1-beta-D-Glucopyranosyl-tryptophan

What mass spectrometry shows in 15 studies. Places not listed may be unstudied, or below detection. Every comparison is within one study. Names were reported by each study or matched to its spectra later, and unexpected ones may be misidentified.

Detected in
* fruit (Solanum lycopersicum) — 2 studies
* bulb (Allium cepa) — 1 study
* dried bulb powder (Allium cepa) — 1 study
* honey (Apis mellifera) — 1 study
* yogurt (Bos taurus) — 1 study
* fruit peel (Citrus paradisi) — 1 study
* fruit peel (Citrus x paradisi) — 1 study
* fruit pulp (Citrus x sinensis) — 1 study
* beer (Hordeum vulgare with Saccharomyces cerevisiae) — 1 study
* beer (Hordeum vulgare) — 1 study
* fruit (Passiflora edulis) — 1 study
* pine nuts (Pinus sp.) — 1 study
* yeast (Saccharomyces cerevisiae) — 1 study
* root (Solanum lycopersicum) — 1 study
* tomato paste (Solanum lycopersicum) — 1 study
* fruit (Solanum melongena) — 1 study
* spicy raw tuna (Thunnus) — 1 study
* fruit (Vaccinium corymbosum) — 1 study
* teriyaki sauce (microbial community) — 1 study
* hot pepper sauce (food fermentation metagenome) — 1 study
* herb salt (food metagenome) — 1 study
* bird supplement (food metagenome) — 1 study
* vegetable curry (food metagenome) — 1 study